Title: Arabidopsis thaliana Cyclase-associated protein 1 (CAP1)

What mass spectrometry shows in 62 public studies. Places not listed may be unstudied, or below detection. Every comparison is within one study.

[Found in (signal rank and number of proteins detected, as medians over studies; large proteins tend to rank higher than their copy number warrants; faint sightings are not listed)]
• dry seed [#41 of 2800 (1 study)]
• leaf [#600 of 2600 (13 studies, middle half 490 to 930)]
• root [#900 of 4800 (7 studies, 430 to 2300)]
• rosette [#760 of 3100 (4 studies, 440 to 1000)]
• whole plant [#1000 of 4600 (5 studies, 510 to 2600)]
• leaf epidermis (Arabidopsis thaliana with Fusarium graminearum) [#960 of 3600 (1 study)]
• seedling [#1000 of 4200 (18 studies, middle half 650 to 1200)]
• leaf epidermis [#980 of 3700 (1 study)]
• cell suspension culture [#1300 of 4800 (1 study)]
• seed [#750 of 1400 (3 studies, 98 to 750)]
• cultured cells [#1400 of 3500 (3 studies, 670 to 1500)]
• shoot [#1600 of 4400 (5 studies, 960 to 3400)]
• seedling (Arabidopsis thaliana with Actinacidiphila cocklensis) [#1200 of 2400 (1 study)]
• seedling (Arabidopsis thaliana with Actinacidiphila bryophytorum) [#1200 of 2400 (1 study)]
• mature pollen [#1500 of 3700 (1 study)]

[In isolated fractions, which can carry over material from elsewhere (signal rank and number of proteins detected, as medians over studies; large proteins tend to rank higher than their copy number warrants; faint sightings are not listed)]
• chloroplasts [#380 of 3700 (1 study)]
• cotyledon, soluble fraction [#500 of 1800 (1 study)]
• leaf, membranes [#640 of 2600 (1 study)]
• cell suspension culture, soluble fraction [#1000 of 6000 (1 study)]
• seed, polysomes [#1100 of 5300 (1 study)]
• seed, monosomes [#1500 of 6300 (1 study)]

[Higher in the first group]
• seeds of Arabidopsis thaliana accession Cvi-0 vs seeds of Arabidopsis thaliana accession Col-0; Cvi-0 vs Col-0, imbibed seeds, polysomal fraction: 1.9x (n=3)
• Arabidopsis thaliana plants; nitrogen starvation vs control with nitrogen, in atg5 knockout: 1.6x (n=4)

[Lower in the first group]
• leaves of 28-day-old Arabidopsis thaliana plants; pNHP1 line vs wild type: 1.5x (n=3)
• leaves of 28-day-old Arabidopsis thaliana plants; pNHP2 line vs wild type: 1.6x (n=3)
• whole seedlings of Arabidopsis thaliana Col-0 grown 3 days in the dark; 48 h white light vs 0 h (etiolated): 1.8x (n=3)
• whole Arabidopsis thaliana plants; var1-1 mutant vs wild type, under cold stress at 12 °C: 1.7x (n=3)